SRB8, Mediator of RNA polymerase II transcription subunit 12 in Saccharomyces cerevisiae

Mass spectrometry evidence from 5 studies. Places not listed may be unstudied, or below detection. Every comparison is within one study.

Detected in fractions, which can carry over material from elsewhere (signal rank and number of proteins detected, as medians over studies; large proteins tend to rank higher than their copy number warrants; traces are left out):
• cultured cells, chromatin: #1400 of 4600 (1 study)

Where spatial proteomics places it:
• nucleus: yeast cells

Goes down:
• 42 °C for 30 min then recovery at 25 °C vs 25 °C — soluble fraction of Saccharomyces cerevisiae cultures — 5.4× (n=3)
• nitrogen limitation (C/N 50) vs carbon limitation — Saccharomyces cerevisiae chemostat cultures at dilution rate 0.2 per hour — 1.5× (n=2)

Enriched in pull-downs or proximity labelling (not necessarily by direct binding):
• His-Hsc82 pull-down vs untagged strain pull-down — cobalt-affinity pull-downs from UV-irradiated Saccharomyces cerevisiae W303 cells — 2.4× (n=3)